**Fecal metabolites in newly diagnosed Crohn disease versus healthy controls in Israel**

Stool from newly diagnosed, treatment-naive adults with Crohn disease was compared with stool from healthy controls in Israel. The metabolites were measured by hydrophilic-interaction liquid chromatography and high-resolution mass spectrometry against a library of authentic standards. Crohn disease is a chronic inflammatory bowel disease that often affects the terminal ileum, where bile acids are normally reabsorbed, and it is accompanied by shifts in the gut microbiota.

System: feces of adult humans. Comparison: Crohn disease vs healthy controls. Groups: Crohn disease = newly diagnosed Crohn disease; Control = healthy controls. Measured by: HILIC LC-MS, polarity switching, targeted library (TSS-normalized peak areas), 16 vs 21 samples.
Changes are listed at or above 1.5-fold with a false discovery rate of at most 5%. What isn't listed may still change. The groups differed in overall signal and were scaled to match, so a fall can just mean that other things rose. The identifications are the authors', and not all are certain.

Of 387 compounds compared, 15 were higher and 4 lower in “Crohn disease” than in “Control”.

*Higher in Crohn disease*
N-Acetylputrescine: 13-fold, 13/16 agree; Tyramine: 8.7-fold, 14/16 agree; Cholic acid: 7.4-fold, 14/16 agree; Mandelic acid: 4.8-fold, 13/16 agree; FA 20:3: 4.1-fold, 14/16 agree; Methyllysine: 3.7-fold, 14/16 agree; FA 22:5: 3.4-fold, 14/15 agree; Deoxycholic acid: 3.1-fold, 15/16 agree; FA 22:4: 2.7-fold, 14/15 agree; 5-Aminopentanoic acid: 2.7-fold, 13/16 agree; Rhamnose: 2.6-fold, 13/16 agree; N-Acetylleucine: 2.1-fold, 15/16 agree; Isoleucine: 2.1-fold, 14/16 agree.
3-Hydroxy-3-methylglutaric acid: 1.9-fold, 14/16 agree; Docosahexaenoic acid: 1.7-fold, 13/14 agree.

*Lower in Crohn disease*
Melatonin: 4.5-fold, 13/14 agree; Cytidine: 2.4-fold, 13/16 agree; Heptanoic acid: 2.1-fold, 15/16 agree; 2-Aminophenol: 2-fold, 16/16 agree.

Microbially produced amines, N-acetylputrescine and tyramine, show the largest increases, and the primary bile acid cholic acid is also markedly higher. Higher cholic acid may reflect reduced ileal bile acid reabsorption; the secondary bile acid deoxycholic acid is raised as well. Several polyunsaturated fatty acids (FA 20:3, FA 22:4, FA 22:5 and docosahexaenoic acid) are raised, while melatonin shows the largest decrease. Values are shares of the total measured peak area, so the changes are relative, not absolute amounts.